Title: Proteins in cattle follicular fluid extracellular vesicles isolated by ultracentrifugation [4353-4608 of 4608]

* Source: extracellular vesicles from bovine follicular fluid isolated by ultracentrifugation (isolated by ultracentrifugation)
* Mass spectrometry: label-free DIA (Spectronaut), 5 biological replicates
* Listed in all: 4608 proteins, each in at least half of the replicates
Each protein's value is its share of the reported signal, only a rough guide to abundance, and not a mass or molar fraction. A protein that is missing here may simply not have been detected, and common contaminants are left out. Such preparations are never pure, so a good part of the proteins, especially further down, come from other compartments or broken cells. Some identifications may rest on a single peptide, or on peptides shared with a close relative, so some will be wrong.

HLTF (Helicase like transcription factor): 4.9 ppm, seen in 3 of 5; LOC113881620 (Zinc finger protein 239-like): 4.9 ppm; GPALPP1 (GPALPP motifs-containing protein 1): 4.9 ppm, seen in 3 of 5; METTL3 (Methyltransferase like 3): 4.9 ppm; RIMKLA (N-acetylaspartylglutamate synthase): 4.9 ppm; MKLN1 (Muskelin 1): 4.9 ppm; LMF1 (Lipase maturation factor): 4.9 ppm, seen in 3 of 5; OSBPL8 (Oxysterol-binding protein): 4.9 ppm; ORMDL1 (ORM1-like protein): 4.9 ppm; MTMR3 (protein-tyrosine-phosphatase): 4.9 ppm, seen in 4 of 5; PAXX (PAXX non-homologous end joining factor): 4.9 ppm, seen in 3 of 5; DAB2IP (DAB2 interacting protein): 4.8 ppm; GSPT2 (G1 to S phase transition 2): 4.8 ppm, seen in 4 of 5; ARPC1B (Actin related protein 2/3 complex subunit 1B): 4.8 ppm; BPIFB1 (BPI fold containing family B member 1): 4.8 ppm; CYFIP2 (Cytoplasmic FMR1-interacting protein): 4.8 ppm; ZRANB2 (Zinc finger Ran-binding domain-containing protein 2): 4.8 ppm; VRK2 (VRK serine/threonine kinase 2): 4.8 ppm, seen in 3 of 5; ATP6AP1 (ATPase H+ transporting accessory protein 1): 4.7 ppm; LOC113879739 (Ras-related protein Rap-2c-like): 4.7 ppm.
PPBP (C-X-C motif chemokine): 4.7 ppm, seen in 4 of 5; DNAJC10 (DnaJ homolog subfamily C member 10): 4.7 ppm, seen in 4 of 5; CYRIA (Family with sequence similarity 49 member A): 4.7 ppm, seen in 4 of 5; CAB39L (Calcium binding protein 39 like): 4.7 ppm, seen in 3 of 5; MAPK8IP3 (Mitogen-activated protein kinase 8 interacting protein 3): 4.7 ppm; WFIKKN2 (WAP, follistatin/kazal, immunoglobulin, kunitz and netrin domain containing 2): 4.7 ppm, seen in 3 of 5; SLC9A6 (Sodium/hydrogen exchanger): 4.7 ppm, seen in 3 of 5; ZNF687 (Zinc finger protein 687): 4.7 ppm; NDUFB10 (NADH dehydrogenase [ubiquinone] 1 beta subcomplex subunit 10): 4.7 ppm; BID (BH3-interacting domain death agonist): 4.7 ppm; SYT2 (Synaptotagmin): 4.7 ppm; TECPR2 (Tectonin beta-propeller repeat containing 2): 4.7 ppm; PHF23 (PHD finger protein 23): 4.7 ppm, seen in 4 of 5; VPS37D (VPS37D subunit of ESCRT-I): 4.7 ppm, seen in 3 of 5; PPP2R5C (Serine/threonine-protein phosphatase 2A 56 kDa regulatory subunit): 4.6 ppm, seen in 4 of 5; PIKFYVE (1-phosphatidylinositol-3-phosphate 5-kinase): 4.6 ppm; STAG2 (Cohesin subunit SA): 4.6 ppm, seen in 4 of 5; KIF2C (Kinesin-like protein): 4.6 ppm, seen in 3 of 5; PRKCE (Protein kinase C epsilon type): 4.6 ppm, seen in 4 of 5; HS1BP3 (HCLS1 binding protein 3): 4.6 ppm, seen in 4 of 5.
FAM111B (Family with sequence similarity 111 member B): 4.6 ppm; AUP1 (AUP1 lipid droplet regulating VLDL assembly factor): 4.6 ppm; A0A4W2I1H5 (HIT domain-containing protein): 4.6 ppm; NDUFV2 (NADH dehydrogenase [ubiquinone] flavoprotein 2, mitochondrial): 4.6 ppm; NRP2 (Neuropilin): 4.6 ppm, seen in 3 of 5; ATG5 (Autophagy protein 5): 4.6 ppm, seen in 3 of 5; ASMTL (Acetylserotonin O-methyltransferase like): 4.6 ppm; SRCAP (Snf2 related CREBBP activator protein): 4.5 ppm, seen in 4 of 5; EIF2AK4 (non-specific serine/threonine protein kinase): 4.5 ppm; PFKFB4 (6-phosphofructo-2-kinase/fructose-2,6-biphosphatase 4): 4.5 ppm, seen in 3 of 5; KANK2 (KN motif and ankyrin repeat domains 2): 4.5 ppm; GASK1B (Golgi associated kinase 1B): 4.5 ppm; SRRM1 (Serine and arginine repetitive matrix 1): 4.5 ppm; ITGBL1 (Integrin subunit beta like 1): 4.5 ppm, seen in 4 of 5; MAP4K3 (Mitogen-activated protein kinase kinase kinase kinase 3): 4.5 ppm, seen in 3 of 5; ZNF787 (Zinc finger protein 787): 4.5 ppm; SLC9A7 (Sodium/hydrogen exchanger): 4.5 ppm, seen in 3 of 5; CCDC50 (Coiled-coil domain containing 50): 4.5 ppm, seen in 3 of 5; HDHD2 (Haloacid dehalogenase like hydrolase domain containing 2): 4.5 ppm; MINPP1 (Multiple inositol-polyphosphate phosphatase 1): 4.5 ppm.
WDR41 (WD repeat domain 41): 4.5 ppm, seen in 3 of 5; LOC113902374 (Phospholipid-transporting ATPase): 4.5 ppm, seen in 3 of 5; NYNRIN (NYN domain and retroviral integrase containing): 4.4 ppm; RGL2 (Ral guanine nucleotide dissociation stimulator like 2): 4.4 ppm; AFAP1L2 (Actin filament associated protein 1 like 2): 4.4 ppm; LOC113882771 (Serpin B8): 4.4 ppm, seen in 3 of 5; DMAC2L (Distal membrane arm assembly complex 2 like): 4.4 ppm, seen in 4 of 5; ISLR (Immunoglobulin superfamily containing leucine rich repeat): 4.4 ppm; PI4KB (Phosphatidylinositol 4-kinase beta): 4.3 ppm; SKA1 (Spindle and kinetochore-associated protein 1): 4.3 ppm, seen in 3 of 5; TIA1 (TIA1 cytotoxic granule associated RNA binding protein): 4.3 ppm, seen in 4 of 5; WDR3 (WD repeat domain 3): 4.3 ppm; KLHL5 (Kelch like family member 5): 4.3 ppm; RHBDF1 (DNA-directed RNA polymerase subunit): 4.3 ppm, seen in 3 of 5; QRICH1 (Glutamine rich 1): 4.3 ppm; HDAC4 (Histone deacetylase): 4.3 ppm, seen in 4 of 5; WWOX (WW domain-containing oxidoreductase): 4.2 ppm, seen in 4 of 5; CORO7 (Coronin): 4.2 ppm, seen in 4 of 5; STAMBP (Actin gamma 2, smooth muscle): 4.2 ppm; PIN1 (Peptidyl-prolyl cis-trans isomerase): 4.2 ppm, seen in 3 of 5.
NPR3 (Natriuretic peptide receptor 3): 4.2 ppm; EEF2K (Eukaryotic elongation factor 2 kinase): 4.2 ppm, seen in 3 of 5; ASCC1 (Activating signal cointegrator 1 complex subunit 1): 4.2 ppm; AGFG1 (ArfGAP with FG repeats 1): 4.2 ppm; GSK3B ([tau protein] kinase): 4.1 ppm; HPS5 (Hermansky-Pudlak syndrome 5 protein homolog): 4.1 ppm; SLC2A13 (Solute carrier family 2 member 13): 4.1 ppm, seen in 3 of 5; PLEKHM2 (Pleckstrin homology and RUN domain containing M2): 4.1 ppm, seen in 4 of 5; FREM1 (FRAS1 related extracellular matrix 1): 4.1 ppm, seen in 4 of 5; TOE1 (Target of EGR1, exonuclease): 4.1 ppm; AMZ2 (Archaelysin family metallopeptidase 2): 4.1 ppm, seen in 3 of 5; DEF6 (DEF6 guanine nucleotide exchange factor): 4.1 ppm, seen in 3 of 5; BRD3 (Bromodomain containing 3): 4.1 ppm, seen in 4 of 5; SPINT2 (Serine peptidase inhibitor, Kunitz type 2): 4.1 ppm, seen in 4 of 5; FZD1 (Frizzled class receptor 1): 4.1 ppm, seen in 4 of 5; SIN3B (SIN3 transcription regulator family member B): 4 ppm, seen in 3 of 5; ZCCHC8 (Zinc finger CCHC domain-containing protein 8): 4 ppm, seen in 4 of 5; E2F4 (E2F transcription factor 4): 4 ppm; RIF1 (Replication timing regulatory factor 1): 4 ppm; SLC41A1 (Solute carrier family 41 member): 4 ppm.
ATP5PO (ATP synthase subunit O, mitochondrial): 4 ppm, seen in 4 of 5; SNAP47 (Synaptosomal-associated protein 47): 3.9 ppm, seen in 3 of 5; CRTC2 (CREB regulated transcription coactivator 2): 3.9 ppm, seen in 4 of 5; RFK (riboflavin kinase): 3.9 ppm, seen in 3 of 5; HEATR5A (HEAT repeat containing 5A): 3.9 ppm, seen in 3 of 5; BRD2 (Bromodomain containing 2): 3.9 ppm; RBM27 (RNA binding motif protein 27): 3.9 ppm, seen in 3 of 5; ZPR1 (ZPR1 zinc finger): 3.9 ppm, seen in 3 of 5; PPCS (Phosphopantothenoylcysteine synthetase): 3.9 ppm, seen in 4 of 5; RBBP6 (RB binding protein 6, ubiquitin ligase): 3.9 ppm, seen in 3 of 5; CYB5D2 (Neuferricin): 3.9 ppm, seen in 3 of 5; MAPK1IP1L (Mitogen-activated protein kinase 1 interacting protein 1 like): 3.9 ppm, seen in 4 of 5; NPR1 (Guanylate cyclase): 3.9 ppm, seen in 3 of 5; MFSD10 (Major facilitator superfamily domain containing 10): 3.8 ppm, seen in 4 of 5; JSRP1 (Junctional sarcoplasmic reticulum protein 1): 3.8 ppm; VPS13D (Vacuolar protein sorting 13 homolog D): 3.8 ppm; EPB41L1 (Erythrocyte membrane protein band 4.1 like 1): 3.7 ppm, seen in 4 of 5; FLRT3 (Fibronectin leucine rich transmembrane protein 3): 3.7 ppm, seen in 3 of 5; RMI2 (RecQ mediated genome instability 2): 3.7 ppm, seen in 3 of 5; DIDO1 (Death inducer-obliterator 1): 3.7 ppm, seen in 3 of 5.
CDV3 (CDV3 homolog): 3.7 ppm; SLC38A10 (Solute carrier family 38 member 10): 3.7 ppm, seen in 3 of 5; UBLCP1 (Ubiquitin-like domain-containing CTD phosphatase 1): 3.6 ppm; TAC3 (Tachykinin precursor 3): 3.6 ppm, seen in 4 of 5; NOC2L (Nucleolar complex protein 2 homolog): 3.6 ppm; C22H3orf18 (Chromosome 22 C3orf18 homolog): 3.5 ppm, seen in 4 of 5; MARK3 (non-specific serine/threonine protein kinase): 3.5 ppm; TAOK2 (TAO kinase 2): 3.5 ppm; GTF2E1 (General transcription factor IIE subunit 1): 3.5 ppm; WDR75 (WD repeat domain 75): 3.5 ppm; UTP20 (UTP20 small subunit processome component): 3.5 ppm; PHF10 (PHD finger protein 10): 3.5 ppm; RASAL2 (RAS protein activator like 2): 3.5 ppm; MFAP1 (Microfibril associated protein 1): 3.5 ppm, seen in 4 of 5; C8orf33 (Chromosome 14 C8orf33 homolog): 3.4 ppm; HELLS (Helicase, lymphoid specific): 3.4 ppm; RAB29 (Nuclear casein kinase and cyclin dependent kinase substrate 1): 3.4 ppm; ZMYND8 (Zinc finger MYND-type containing 8): 3.4 ppm; FANCB (FA complementation group B): 3.4 ppm, seen in 3 of 5; PCIF1 (PDX1 C-terminal inhibiting factor 1): 3.4 ppm, seen in 3 of 5.
NPM3 (Nucleophosmin/nucleoplasmin 3): 3.3 ppm, seen in 4 of 5; HIF1AN (Hypoxia inducible factor 1 subunit alpha inhibitor): 3.3 ppm; HACE1 (HECT domain and ankyrin repeat containing E3 ubiquitin protein ligase 1): 3.3 ppm; C11orf58 (Small acidic protein): 3.3 ppm, seen in 3 of 5; UIMC1 (BRCA1-A complex subunit RAP80): 3.3 ppm; GFRA1 (GDNF family receptor alpha-1): 3.2 ppm, seen in 3 of 5; ANGPTL3 (Angiopoietin like 3): 3.2 ppm, seen in 4 of 5; PWWP3A (PWWP domain containing 3A, DNA repair factor): 3.2 ppm, seen in 3 of 5; MED18 (Mediator of RNA polymerase II transcription subunit 18): 3.2 ppm, seen in 3 of 5; MARF1 (Meiosis regulator and mRNA stability factor 1): 3.2 ppm, seen in 4 of 5; GLCCI1 (Glucocorticoid induced 1): 3.2 ppm, seen in 4 of 5; RBM42 (RNA-binding protein 42): 3.1 ppm; PAQR3 (Progestin and adipoQ receptor family member 3): 3.1 ppm, seen in 4 of 5; DDX49 (RNA helicase): 3.1 ppm; DNASE1L1 (Deoxyribonuclease): 3.1 ppm; RIC1 (Protein RIC1 homolog): 3.1 ppm; POLD3 (DNA polymerase delta subunit 3): 3.1 ppm, seen in 3 of 5; WDR47 (WD repeat domain 47): 3.1 ppm; WDHD1 (WD repeat and HMG-box DNA binding protein 1): 3.1 ppm; MAPKAP1 (Target of rapamycin complex 2 subunit MAPKAP1): 3 ppm.
CBR4 (Carbonyl reductase 4): 3 ppm, seen in 3 of 5; TACC3 (Transforming acidic coiled-coil containing protein 3): 3 ppm, seen in 4 of 5; NDP (Norrin cystine knot growth factor NDP): 3 ppm, seen in 3 of 5; SLC12A9 (Solute carrier family 12 member 9): 3 ppm, seen in 3 of 5; NIF3L1 (NIF3-like protein 1): 3 ppm; ADCY6 (Adenylate cyclase type 6): 3 ppm, seen in 3 of 5; MIA3 (MIA SH3 domain ER export factor 3): 3 ppm, seen in 3 of 5; LPCAT4 (Lysophosphatidylcholine acyltransferase 4): 2.9 ppm; DAXX (Death domain-associated protein 6): 2.9 ppm; FGFR1 (Fibroblast growth factor receptor 1): 2.9 ppm, seen in 3 of 5; JMJD6 (Jumonji domain containing 6, arginine demethylase and lysine hydroxylase): 2.9 ppm, seen in 4 of 5; FBXO30 (F-box protein 30): 2.9 ppm, seen in 3 of 5; SLC7A5 (Solute carrier family 7 member 5): 2.9 ppm, seen in 3 of 5; MAZ (MYC associated zinc finger protein): 2.8 ppm, seen in 3 of 5; MAU2 (MAU2 chromatid cohesion factor homolog): 2.8 ppm; SELENOF (Selenoprotein F): 2.8 ppm, seen in 3 of 5; HMGN5 (High mobility group nucleosome binding domain 5): 2.8 ppm; ATP8A1 (Phospholipid-transporting ATPase): 2.8 ppm, seen in 3 of 5; ELOF1 (Transcription elongation factor 1 homolog): 2.8 ppm, seen in 4 of 5; WWC3 (WWC family member 3): 2.8 ppm, seen in 3 of 5.
JPT2 (Jupiter microtubule associated homolog 2): 2.8 ppm, seen in 3 of 5; PRNP (Major prion protein): 2.8 ppm, seen in 3 of 5; MOSPD2 (Motile sperm domain containing 2): 2.8 ppm; HEXIM1 (HEXIM P-TEFb complex subunit 1): 2.7 ppm, seen in 4 of 5; GMFG (Glia maturation factor): 2.7 ppm, seen in 4 of 5; FHIP1B (Family with sequence similarity 160 member A2): 2.7 ppm; PPIG (Peptidylprolyl isomerase G): 2.7 ppm, seen in 4 of 5; RAB22A (RAB22A, member RAS oncogene family): 2.7 ppm, seen in 3 of 5; LOC113878291 (WAP four-disulfide core domain protein 18-like): 2.7 ppm; SMYD3 (SET and MYND domain containing 3): 2.6 ppm, seen in 3 of 5; SMG6 (Telomerase-binding protein EST1A): 2.6 ppm, seen in 3 of 5; CCDC85C (Coiled-coil domain containing 85C): 2.6 ppm, seen in 4 of 5; ZNF384 (Zinc finger protein 384): 2.6 ppm; INTS12 (Integrator complex subunit 12): 2.6 ppm, seen in 3 of 5; SRA1 (Steroid receptor RNA activator 1): 2.6 ppm, seen in 3 of 5; ZDHHC20 (Palmitoyltransferase): 2.6 ppm; RAPGEF1 (Rap guanine nucleotide exchange factor 1): 2.5 ppm; PIK3C2B (Phosphatidylinositol-4-phosphate 3-kinase catalytic subunit type 2 beta): 2.5 ppm; A0A4W2IND0 (NR LBD domain-containing protein): 2.5 ppm, seen in 3 of 5; RFXAP (Regulatory factor X associated protein): 2.5 ppm, seen in 4 of 5.
RAMAC (RNA guanine-7 methyltransferase activating subunit): 2.5 ppm, seen in 3 of 5; MMRN2 (Multimerin 2): 2.5 ppm, seen in 4 of 5; LIMD2 (LIM domain containing 2): 2.5 ppm, seen in 4 of 5; MED12 (Mediator complex subunit 12): 2.4 ppm; WDTC1 (Transmembrane protein 222): 2.4 ppm; A0A4W2D7E9 (Ragulator complex protein LAMTOR5): 2.4 ppm; LOC113885839 (Glutamate carboxypeptidase 2): 2.3 ppm, seen in 3 of 5; AKT2 (AKT serine/threonine kinase 2): 2.3 ppm; RERG (RAS like estrogen regulated growth inhibitor): 2.3 ppm, seen in 3 of 5; SLC25A11 (Solute carrier family 25 member 11): 2.3 ppm; GMFB (Glia maturation factor): 2.3 ppm; CASP2 (Caspase 2): 2.3 ppm, seen in 3 of 5; RASA2 (RAS p21 protein activator 2): 2.3 ppm, seen in 3 of 5; MED10 (Mediator of RNA polymerase II transcription subunit 10): 2.3 ppm, seen in 4 of 5; EFNB1 (Ephrin B1): 2.2 ppm, seen in 3 of 5; A0A4W2FEK2 (Sushi domain-containing protein): 2.2 ppm; HDAC5 (Histone deacetylase): 2.1 ppm, seen in 3 of 5; ARHGAP23 (Rho GTPase activating protein 23): 2.1 ppm, seen in 3 of 5; SLC30A5 (Zinc transporter): 2.1 ppm, seen in 3 of 5; A0A4W2FP12 (Large ribosomal subunit protein uL22): 2 ppm.
ATOX1 (Antioxidant 1 copper chaperone): 2 ppm, seen in 4 of 5; VEZF1 (Vascular endothelial zinc finger 1): 2 ppm, seen in 4 of 5; CIZ1 (CDKN1A interacting zinc finger protein 1): 1.9 ppm, seen in 3 of 5; TARBP1 (TAR (HIV-1) RNA binding protein 1): 1.8 ppm; LOC113901216 (PrdX deacylase domain-containing protein 1): 1.8 ppm, seen in 3 of 5; PPP2R5B (Serine/threonine-protein phosphatase 2A 56 kDa regulatory subunit): 1.7 ppm, seen in 3 of 5; ARVCF (ARVCF delta catenin family member): 1.7 ppm; ANKRD28 (Ankyrin repeat domain 28): 1.7 ppm, seen in 4 of 5; GALNT16 (Polypeptide N-acetylgalactosaminyltransferase): 1.7 ppm, seen in 3 of 5; CRELD2 (protein disulfide-isomerase): 1.6 ppm; FBLIM1 (Filamin binding LIM protein 1): 1.6 ppm, seen in 3 of 5; BAG5 (BCL2 associated athanogene 5): 1.6 ppm, seen in 3 of 5; NDFIP2 (Nedd4 family interacting protein 2): 1.5 ppm; UPK1B (Tetraspanin): 1.5 ppm, seen in 4 of 5; CSGALNACT2 (Hexosyltransferase): 1.5 ppm; PPP1R10 (Serine/threonine-protein phosphatase 1 regulatory subunit 10): 1.4 ppm, seen in 3 of 5; LOC113899135 (Feline leukemia virus subgroup C receptor-related protein 2): 1.4 ppm, seen in 4 of 5; ECI2 (Enoyl-CoA delta isomerase 2): 1.4 ppm, seen in 3 of 5; CHAF1B (Chromatin assembly factor 1 subunit B): 1.4 ppm, seen in 3 of 5; TNRC6B (Trinucleotide repeat containing adaptor 6B): 1.3 ppm, seen in 4 of 5.
NAF1 (H/ACA ribonucleoprotein complex non-core subunit NAF1): 1.3 ppm; MEX3A (Mex-3 RNA binding family member A): 1.2 ppm, seen in 3 of 5; DNMBP (Dynamin-binding protein): 1.2 ppm, seen in 4 of 5; ATG2A (Autophagy related 2A): 1.1 ppm, seen in 3 of 5; LOC113876841 (Carboxylic ester hydrolase): 1 ppm, seen in 4 of 5; MAD2L1BP (MAD2L1 binding protein): 0.96 ppm, seen in 4 of 5; TAF4B (TATA-box binding protein associated factor 4b): 0.92 ppm, seen in 3 of 5; KPNA5 (Importin subunit alpha): 0.88 ppm, seen in 3 of 5; PUM3 (Pumilio RNA binding family member 3): 0.7 ppm, seen in 3 of 5; CCDC43 (Coiled-coil domain-containing protein 43): 0.67 ppm, seen in 3 of 5; TAF15 (TATA-box binding protein associated factor 15): 0.65 ppm, seen in 3 of 5; MLXIP (MLX interacting protein): 0.54 ppm, seen in 3 of 5; OTUD7B (ubiquitinyl hydrolase 1): 0.52 ppm, seen in 3 of 5; NUP50 (Nucleoporin 50): 0.5 ppm, seen in 3 of 5; ACTR8 (Actin-related protein 8): 0.46 ppm, seen in 3 of 5; YAF2 (YY1 associated factor 2): 0.28 ppm, seen in 4 of 5.